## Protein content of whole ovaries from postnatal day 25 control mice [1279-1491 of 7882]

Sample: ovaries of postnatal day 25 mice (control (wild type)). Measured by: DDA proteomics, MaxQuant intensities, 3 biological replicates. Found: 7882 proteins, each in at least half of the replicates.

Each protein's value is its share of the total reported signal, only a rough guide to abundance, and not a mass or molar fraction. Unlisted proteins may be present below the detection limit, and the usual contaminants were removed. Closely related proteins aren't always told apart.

- Sbds (Ribosome maturation protein SBDS): 150 ppm
- Ndufs8 (NADH dehydrogenase [ubiquinone] iron-sulfur protein 8, mitochondrial): 150 ppm
- Glyr1 (Cytokine-like nuclear factor N-PAC): 150 ppm
- Eif4a2 (Eukaryotic initiation factor 4A-II): 150 ppm
- Hacd3 (Very-long-chain (3R)-3-hydroxyacyl-CoA dehydratase 3): 150 ppm
- Gar1 (H/ACA ribonucleoprotein complex subunit 1): 150 ppm
- Tmem43 (Transmembrane protein 43): 150 ppm
- Dnajc3 (DnaJ homolog subfamily C member 3): 150 ppm
- Pgm2 (Phosphopentomutase): 150 ppm
- Arl1 (ADP-ribosylation factor-like protein 1): 150 ppm
- Emc7 (Endoplasmic reticulum membrane protein complex subunit 7): 150 ppm
- Cryz (Quinone oxidoreductase): 150 ppm
- Lamp2 (Lysosome-associated membrane glycoprotein 2): 150 ppm
- Ndufb5 (NADH dehydrogenase [ubiquinone] 1 beta subcomplex subunit 5, mitochondrial): 150 ppm
- Prkacb (cAMP-dependent protein kinase catalytic subunit beta): 150 ppm
- Prpf31 (U4/U6 small nuclear ribonucleoprotein Prp31): 150 ppm
- Xpo5 (Exportin-5): 150 ppm
- Hpcal1 (Hippocalcin-like protein 1): 150 ppm
- Gc (Vitamin D-binding protein): 150 ppm
- Pdap1 (28 kDa heat- and acid-stable phosphoprotein): 150 ppm
- Ptk7 (Inactive tyrosine-protein kinase 7): 150 ppm
- Fam162a (Protein FAM162A): 150 ppm
- Usp9x (Ubiquitin carboxyl-terminal hydrolase 9X): 150 ppm
- Usp14 (Ubiquitin carboxyl-terminal hydrolase 14): 150 ppm
- Cops4 (COP9 signalosome complex subunit 4): 150 ppm
- Parp1 (Poly [ADP-ribose] polymerase 1): 150 ppm
- Rabgef1 (Rab5 GDP/GTP exchange factor): 150 ppm
- Snx18 (Sorting nexin-18): 150 ppm
- Casp3 (Caspase-3): 150 ppm
- Galnt1 (Polypeptide N-acetylgalactosaminyltransferase 1): 150 ppm
- Ppp2r2a (Serine/threonine-protein phosphatase 2A 55 kDa regulatory subunit B alpha isoform): 150 ppm
- Fkbp2 (Peptidyl-prolyl cis-trans isomerase FKBP2): 150 ppm
- Rbms1 (RNA-binding motif, single-stranded-interacting protein 1): 150 ppm
- Hexa (Beta-hexosaminidase subunit alpha): 150 ppm
- Pdcd5 (Programmed cell death protein 5): 150 ppm
- Cuta (Protein CutA): 150 ppm
- Cnpy4 (Protein canopy homolog 4): 150 ppm
- Crip2 (Cysteine-rich protein 2): 150 ppm
- Cp (Ceruloplasmin): 150 ppm
- Pdlim7 (PDZ and LIM domain protein 7): 150 ppm
- Stat1 (Signal transducer and activator of transcription 1): 150 ppm
- Snrpd1 (Small nuclear ribonucleoprotein Sm D1): 150 ppm
- Col4a1 (Collagen alpha-1(IV) chain): 150 ppm
- Pitpna (Phosphatidylinositol transfer protein alpha isoform): 150 ppm
- Rpa3 (Replication protein A 14 kDa subunit): 150 ppm
- Ilk (Scaffold protein ILK): 150 ppm
- Chchd3 (MICOS complex subunit Mic19): 150 ppm
- Atl3 (Atlastin-3): 150 ppm
- Ndufb4 (NADH dehydrogenase [ubiquinone] 1 beta subcomplex subunit 4): 150 ppm
- Mat2b (Methionine adenosyltransferase 2 subunit beta): 150 ppm
- Nfu1 (NFU1 iron-sulfur cluster scaffold homolog, mitochondrial): 140 ppm
- Qars1 (Glutamine--tRNA ligase): 140 ppm
- Sypl1 (Synaptophysin-like protein 1): 140 ppm
- Marcksl1 (MARCKS-related protein): 140 ppm
- Upf1 (Regulator of nonsense transcripts 1): 140 ppm
- Snrpb2 (U2 small nuclear ribonucleoprotein B''): 140 ppm
- Vps4b (Vacuolar protein sorting-associated protein 4B): 140 ppm
- Fdx1 (Adrenodoxin, mitochondrial): 140 ppm
- QNG1 (Queuosine 5'-phosphate N-glycosylase/hydrolase): 140 ppm
- Tm9sf4 (Transmembrane 9 superfamily member 4): 140 ppm
- Col18a1 (Collagen alpha-1(XVIII) chain): 140 ppm
- Armc10 (Armadillo repeat-containing protein 10): 140 ppm
- Rps26 (Small ribosomal subunit protein eS26): 140 ppm
- Nars1 (Asparagine--tRNA ligase, cytoplasmic): 140 ppm
- Lgals7 (Galectin-7): 140 ppm
- Ndufb9 (NADH dehydrogenase [ubiquinone] 1 beta subcomplex subunit 9): 140 ppm
- Pc (Pyruvate carboxylase, mitochondrial): 140 ppm
- Adprh (ADP-ribosylhydrolase ARH1): 140 ppm
- Dync1li1 (Cytoplasmic dynein 1 light intermediate chain 1): 140 ppm
- Gcdh (Glutaryl-CoA dehydrogenase, mitochondrial): 140 ppm
- Atxn2l (Ataxin-2-like protein): 140 ppm
- Cyrib (CYFIP-related Rac1 interactor B): 140 ppm
- Hdgfl2 (Hepatoma-derived growth factor-related protein 2): 140 ppm
- Kif5b (Kinesin-1 heavy chain): 140 ppm
- Itga6 (Integrin alpha-6): 140 ppm
- Smc1a (Structural maintenance of chromosomes protein 1A): 140 ppm
- Dap (Death-associated protein 1): 140 ppm
- Tango2 (Transport and Golgi organization 2 homolog): 140 ppm
- Tomm70 (Mitochondrial import receptor subunit TOM70): 140 ppm
- Itgb5 (Integrin beta-5): 140 ppm
- Ap2m1 (AP-2 complex subunit mu): 140 ppm
- Naa10 (N-alpha-acetyltransferase 10): 140 ppm
- Cfdp1 (Craniofacial development protein 1): 140 ppm
- Vma21 (Vacuolar ATPase assembly integral membrane protein Vma21): 140 ppm
- Lypla1 (Acyl-protein thioesterase 1): 140 ppm
- Rps24 (Small ribosomal subunit protein eS24): 140 ppm
- Lzic (Protein LZIC): 140 ppm
- Czib (CXXC motif containing zinc binding protein): 140 ppm
- FAM120A (Constitutive coactivator of PPAR-gamma-like protein 1): 140 ppm
- Aimp2 (Aminoacyl tRNA synthase complex-interacting multifunctional protein 2): 140 ppm
- Bach1 (Transcription regulator protein BACH1): 140 ppm
- Rae1 (mRNA export factor): 140 ppm
- Smarcb1 (SWI/SNF-related matrix-associated actin-dependent regulator of chromatin subfamily B member 1): 140 ppm
- Vwa5a (von Willebrand factor A domain-containing protein 5A): 140 ppm
- Dr1 (Protein Dr1): 140 ppm
- Pcbd1 (Pterin-4-alpha-carbinolamine dehydratase): 140 ppm
- Denr (Density-regulated protein): 140 ppm
- Safb (Scaffold attachment factor B1): 140 ppm
- Sap30 (Histone deacetylase complex subunit SAP30): 140 ppm
- Ndufb8 (NADH dehydrogenase [ubiquinone] 1 beta subcomplex subunit 8, mitochondrial): 140 ppm
- Grpel1 (GrpE protein homolog 1, mitochondrial): 140 ppm
- Lin7c (Protein lin-7 homolog C): 140 ppm
- Abracl (Costars family protein ABRACL): 140 ppm
- Lig1 (DNA ligase 1): 140 ppm
- Fetub (Fetuin-B): 140 ppm
- Supt16h (FACT complex subunit SPT16): 140 ppm
- Pdcd4 (Programmed cell death protein 4): 140 ppm
- Rnmt (mRNA cap guanine-N(7) methyltransferase): 140 ppm
- Hsd17b1 (17-beta-hydroxysteroid dehydrogenase type 1): 140 ppm
- Pcmt1 (Protein-L-isoaspartate(D-aspartate) O-methyltransferase): 140 ppm
- Lamp1 (Lysosome-associated membrane glycoprotein 1): 140 ppm
- Thyn1 (Thymocyte nuclear protein 1): 140 ppm
- Ube3a (Ubiquitin-protein ligase E3A): 140 ppm
- Flnc (Filamin-C): 140 ppm
- Hnrnpll (Heterogeneous nuclear ribonucleoprotein L-like): 140 ppm
- Adrm1 (Proteasomal ubiquitin receptor ADRM1): 140 ppm
- Pdhb (Pyruvate dehydrogenase E1 component subunit beta, mitochondrial): 140 ppm
- Crkl (Crk-like protein): 140 ppm
- Tomm5 (Mitochondrial import receptor subunit TOM5 homolog): 140 ppm
- Cpt1a (Carnitine O-palmitoyltransferase 1, liver isoform): 140 ppm
- Mcts1 (Malignant T-cell-amplified sequence 1): 140 ppm
- Sltm (SAFB-like transcription modulator): 140 ppm
- Slc16a1 (Monocarboxylate transporter 1): 140 ppm
- Capg (Macrophage-capping protein): 140 ppm
- Cd81 (CD81 antigen): 140 ppm
- Creb1 (Cyclic AMP-responsive element-binding protein 1): 140 ppm
- Hsd17b11 (Estradiol 17-beta-dehydrogenase 11): 140 ppm
- Wdr12 (Ribosome biogenesis protein WDR12): 140 ppm
- Ssu72 (RNA polymerase II subunit A C-terminal domain phosphatase SSU72): 140 ppm
- Ndufc2 (NADH dehydrogenase [ubiquinone] 1 subunit C2): 140 ppm
- Farsb (Phenylalanine--tRNA ligase beta subunit): 140 ppm
- Tomm22 (Mitochondrial import receptor subunit TOM22 homolog): 140 ppm
- Fam210a (Protein FAM210A): 140 ppm
- Timm17b (Mitochondrial import inner membrane translocase subunit Tim17-B): 140 ppm
- Hsd17b12 (Very-long-chain 3-oxoacyl-CoA reductase): 140 ppm
- Hira (Protein HIRA): 140 ppm
- Aldh1a7 (Aldehyde dehydrogenase, cytosolic 1): 140 ppm
- Supt4h1a (Transcription elongation factor SPT4-A): 140 ppm
- Khdrbs3 (KH domain-containing, RNA-binding, signal transduction-associated protein 3): 140 ppm
- Clint1 (Clathrin interactor 1): 140 ppm
- Yars1 (Tyrosine--tRNA ligase, cytoplasmic): 140 ppm
- Sfxn3 (Sideroflexin-3): 140 ppm
- Gnaq (Guanine nucleotide-binding protein G(q) subunit alpha): 140 ppm
- Stx12 (Syntaxin-12): 140 ppm
- Slirp (SRA stem-loop-interacting RNA-binding protein, mitochondrial): 140 ppm
- Itgav (Integrin alpha-V): 140 ppm
- Gm2a (Ganglioside GM2 activator): 140 ppm
- Actr1a (Alpha-centractin): 140 ppm
- Hspa4l (Heat shock 70 kDa protein 4L): 140 ppm
- Npepl1 (Probable aminopeptidase NPEPL1): 140 ppm
- Add3 (Gamma-adducin): 140 ppm
- Atad3a (ATPase family AAA domain-containing protein 3A): 140 ppm
- Nlrp4f (NACHT, LRR and PYD domains-containing protein 4F): 140 ppm
- Yap1 (Transcriptional coactivator YAP1): 140 ppm
- Coa7 (Cytochrome c oxidase assembly factor 7): 140 ppm
- Msh2 (DNA mismatch repair protein Msh2): 140 ppm
- Atxn10 (Ataxin-10): 140 ppm
- Aldh18a1 (Delta-1-pyrroline-5-carboxylate synthase): 140 ppm
- Apip (Methylthioribulose-1-phosphate dehydratase): 140 ppm
- Faf2 (FAS-associated factor 2): 140 ppm
- Rbx1 (E3 ubiquitin-protein ligase RBX1): 140 ppm
- Pfdn1 (Prefoldin subunit 1): 130 ppm
- Pdia5 (Protein disulfide-isomerase A5): 130 ppm
- F2 (Prothrombin): 130 ppm
- Gatm (Glycine amidinotransferase, mitochondrial): 130 ppm
- Oxsr1 (Serine/threonine-protein kinase OSR1): 130 ppm
- Ndufs5 (NADH dehydrogenase [ubiquinone] iron-sulfur protein 5): 130 ppm
- Smu1 (WD40 repeat-containing protein SMU1): 130 ppm
- Cops3 (COP9 signalosome complex subunit 3): 130 ppm
- Spcs3 (Signal peptidase complex subunit 3): 130 ppm
- Polr2f (DNA-directed RNA polymerases I, II, and III subunit RPABC2): 130 ppm
- Tcerg1 (Transcription elongation regulator 1): 130 ppm
- Vbp1 (Prefoldin subunit 3): 130 ppm
- Tsr2 (Pre-rRNA-processing protein TSR2 homolog): 130 ppm
- Ptgis (Prostacyclin synthase): 130 ppm
- Pls3 (Plastin-3): 130 ppm
- Maged1 (Melanoma-associated antigen D1): 130 ppm
- Ndufb6 (NADH dehydrogenase [ubiquinone] 1 beta subcomplex subunit 6): 130 ppm
- Mug1 (Murinoglobulin-1): 130 ppm
- Maoa (Amine oxidase [flavin-containing] A): 130 ppm
- Pold2 (DNA polymerase delta subunit 2): 130 ppm
- Ccar1 (Cell division cycle and apoptosis regulator protein 1): 130 ppm
- Ivns1abp (Influenza virus NS1A-binding protein homolog): 130 ppm
- Clybl (Citramalyl-CoA lyase, mitochondrial): 130 ppm
- Gdpd1 (Lysophospholipase D GDPD1): 130 ppm
- Utp15 (U3 small nucleolar RNA-associated protein 15 homolog): 130 ppm
- Ap1b1 (AP-1 complex subunit beta-1): 130 ppm
- Nup43 (Nucleoporin Nup43): 130 ppm
- Aldh1b1 (Aldehyde dehydrogenase X, mitochondrial): 130 ppm
- Eif4g2 (Eukaryotic translation initiation factor 4 gamma 2): 130 ppm
- Pmpcb (Mitochondrial-processing peptidase subunit beta): 130 ppm
- Zc3h11a (Zinc finger CCCH domain-containing protein 11A): 130 ppm
- Raver1 (Ribonucleoprotein PTB-binding 1): 130 ppm
- M6pr (Cation-dependent mannose-6-phosphate receptor): 130 ppm
- Ctnnb1 (Catenin beta-1): 130 ppm
- Eif4g1 (Eukaryotic translation initiation factor 4 gamma 1): 130 ppm
- Pcyox1 (Prenylcysteine oxidase 1): 130 ppm
- Pccb (Propionyl-CoA carboxylase beta chain, mitochondrial): 130 ppm
- Snrnp200 (U5 small nuclear ribonucleoprotein 200 kDa helicase): 130 ppm
- Bcl2l1 (Bcl-2-like protein 1): 130 ppm
- Ublcp1 (Ubiquitin-like domain-containing CTD phosphatase 1): 130 ppm
- Prrc1 (Protein PRRC1): 130 ppm
- Pts (6-pyruvoyl tetrahydrobiopterin synthase): 130 ppm
- H2ac21 (Histone H2A type 2-B): 130 ppm
- Sec13 (Protein SEC13 homolog): 130 ppm
- Rer1 (Protein RER1): 130 ppm
- Hibch (3-hydroxyisobutyryl-CoA hydrolase, mitochondrial): 130 ppm
- Rpl29 (Large ribosomal subunit protein eL29): 130 ppm
- Creld2 (Protein disulfide isomerase Creld2): 130 ppm
- Mad2l1 (Mitotic spindle assembly checkpoint protein MAD2A): 130 ppm
- Dync1i2 (Cytoplasmic dynein 1 intermediate chain 2): 130 ppm
- Sccpdh (Saccharopine dehydrogenase-like oxidoreductase): 130 ppm
- Lrrc47 (Leucine-rich repeat-containing protein 47): 130 ppm